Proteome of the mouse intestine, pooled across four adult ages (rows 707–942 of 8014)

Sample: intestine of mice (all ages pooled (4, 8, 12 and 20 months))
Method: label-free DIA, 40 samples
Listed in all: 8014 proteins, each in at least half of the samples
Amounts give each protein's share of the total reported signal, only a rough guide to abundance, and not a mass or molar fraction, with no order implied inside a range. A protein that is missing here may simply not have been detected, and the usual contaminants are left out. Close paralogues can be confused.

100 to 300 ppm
4931406C07Rik; Abcd3; Acads; Acin1; Aco1; Acot7; Acsf2; Actr1a; Acy1; Afg2a; Aimp1; Akp3; Akr1b1; Akr1c19; Aldh18a1; Aldh1l1; Alpi; Alyref; Ang4; Anxa11; Anxa13; Aoc1; Ap2b1; Ap2s1; Aprt; Arcn1; Arpc1b; Arpp19; Atp5mj; Atp6v1e1.
B4galnt2; Bicra; Blvrb; Btf3; C1qbp; Capns1; Caprin1; Capza2; Casp1; Casp3; Casp6; Cd38; Cela2a; Cela3b; Ces1d; Ces2a; Chchd2; Chdh; Chmp4b; Chp1; Cisd1; Cltb; Cnbp; Cnpy2; Copg1; Cpne3; Creld2; Crip2; Cryl1; Cyp2c55.
Cyp2c65; Dad1; Dars1; Ddah1; Dhrs11; Dhx9; Dnaja2; Dnajc7; Dnpep; Dpp4; Dynll2; Eci1; Efhd2; Ehhadh; Eif2s1; Eif2s3x; Eif3c; Eif4g1; Elavl1; Epb41l3; Eppk1; Erh; Erlin2; Espn; Ewsr1; Fahd1; Fam162a; Flnb; Fmo5; Fubp1.
G6pdx; Gnai2; Gnb2; Golm1; Gpat3; Gpd2; Gpt; Gpx3; Grpel1; Gsdmd; Gsta3; Gzma; H1-3; H2-Ab1; Hdlbp; Hm13; Hnrnpa0; Hnrnpl; Hook2; Hpx; Hsd17b11; Hsd17b4; Hspa4; Idh3b; Idh3g; Ifi27l2b; Ifi30; Immt; Impa1; Kars1.
Kpnb1; Lad1; Lamp2; Lbr; Lct; Lgals3bp; Lman1; Lmnb2; Lypd8l; M6pr; Misp; Mme; Mtatp8; Mtco1; Mthfd1; Mtpn; Nans; Ndufa12; Ndufa13; Ndufa7; Ndufa8; Ndufb11; Ndufb3; Ndufb9; Ndufs2; Ndufs3; Ndufs5; Ndufs7; Ndufv1; Ndufv2.
Nmes1; Nono; Npc2; Ociad2; Ogn; Pafah1b3; Pcbd1; Pcbp2; Pdhb; Pdxdc1; Pgls; Pgm2; Pgp; Pgrmc2; Pitpna; Pklr; Plcb3; Polb; Ppp1r12a; Ppp1r1b; Prg2; Psma2; Psma5; Psma6; Psmb2; Psmb6; Psmc1; Psmc5; Psmd2; Pygb.
Qdpr; Rab7a; Rars1; Rbmx; Reg3b; Rnh1; Rnpep; Rpl37a; Rpn2; Rras; Rrp1; Rsu1; RTRAF; Sarnp; Sdhc; Sdhd; Sec23a; Sec61a1; Sf3a1; Sf3b2; Sh3bgrl; Slc27a4; Smdt1; Snrpd3; Spcs2; Spr; Ssr4; St13; Stmn1; Stx12.
Sult1d1; Sumo1; Syncrip; Tardbp; Tcp1; Tgfbi; Thrap3; Thy1; Tm9sf2; Tmed9; Tmem109; Tmod3; Tomm22; Tppp3; Trim28; Try5; Tsc22d1; Twf1; Txndc12; Ube2d3; Vapa; Vasp; Vps35; Vti1b; Wars1; Xpnpep1.